## TMEM100, Transmembrane protein 100 in Homo sapiens

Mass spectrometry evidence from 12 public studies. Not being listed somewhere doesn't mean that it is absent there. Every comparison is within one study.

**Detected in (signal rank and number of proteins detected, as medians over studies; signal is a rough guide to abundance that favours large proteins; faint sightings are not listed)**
articular chondrocytes	#3000 of 7200 (1 study)
brain	#3400 of 6300 (1 study)
HEK293T cells	#5000 of 7300 (1 study)

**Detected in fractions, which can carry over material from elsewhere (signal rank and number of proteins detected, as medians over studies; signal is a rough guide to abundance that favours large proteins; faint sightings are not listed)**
SK-N-BE(2)-C cells, plasma membrane	#1200 of 4900 (1 study)

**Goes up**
DOT1L inhibitor plus EZH2 inhibitor vs DMSO [human OCI-Ly18 diffuse large B cell lymphoma cells]: quantified only in Combination (n=4)
DOT1L inhibitor vs DMSO [human OCI-Ly8 diffuse large B cell lymphoma cells]: 1.8-fold (n=4)
EZH2 inhibitor vs DMSO [human OCI-Ly8 diffuse large B cell lymphoma cells]: 2.2-fold (n=4)
DOT1L inhibitor plus EZH2 inhibitor vs DMSO [human OCI-Ly8 diffuse large B cell lymphoma cells]: 3.8-fold (n=4)
DOT1L inhibitor plus EZH2 inhibitor vs DMSO [human SU-DHL-6 diffuse large B cell lymphoma cells]: quantified only in Combination (n=4)

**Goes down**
doxycycline-induced expanded PABPN1 (Ala16) vs vehicle [cytosolic fraction of human MB135 myoblasts with inducible PABPN1 Ala16]: 3.3-fold (n=3)
BCL2 inhibitor (72 h) vs DMSO [human high-grade serous ovarian cancer cells]: 2.6-fold (n=3)
MEK inhibitor (72 h) vs DMSO [human high-grade serous ovarian cancer cells]: quantified only in DMSO (n=3)
10 µM TBBPS vs DMSO (4 days) [in vitro differentiated human SGBS adipocytes]: quantified only in DMSO 4 days (n=4)
10 µM TBBPA vs DMSO (8 days) [in vitro differentiated human SGBS adipocytes]: 1.5-fold (n=4)
10 µM TCBPS vs DMSO (8 days) [in vitro differentiated human SGBS adipocytes]: quantified only in DMSO 8 days (n=4)
differentiated vs undifferentiated, wild type [human SH-SY5Y neuroblastoma cells]: 1900-fold (n=3)
temozolomide for 3 days vs untreated [human U251 glioblastoma cells under continuous temozolomide treatment]: 2.3-fold (n=5)
temozolomide for 6 days vs untreated [human U251 glioblastoma cells under continuous temozolomide treatment]: 13-fold (n=5)
temozolomide for 10 days vs untreated [human U251 glioblastoma cells under continuous temozolomide treatment]: 31-fold (n=5)
temozolomide for 13 days vs untreated [human U251 glioblastoma cells under continuous temozolomide treatment]: 15-fold (n=5)
temozolomide for 21 days vs untreated [human U251 glioblastoma cells under continuous temozolomide treatment]: 7.4-fold (n=5)
TBXT-inhibiting DARPin D4 vs control DARPin E3_5, both with non-targeting sgRNA [human UM-Chor1 chordoma cells expressing Cas9]: 9.1-fold (n=3)
TBXT-inhibiting DARPin D4 vs control DARPin E3_5, both with IGFBP3 knockout [human UM-Chor1 chordoma cells expressing Cas9]: 5.2-fold (n=3)

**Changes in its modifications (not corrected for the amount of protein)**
S121 phosphorylation (Q9NV29): 30 min anti-IgM stimulation vs unstimulated, both with DMSO solvent [human BL-2 Burkitt lymphoma cells]: 1.7-fold higher (n=2)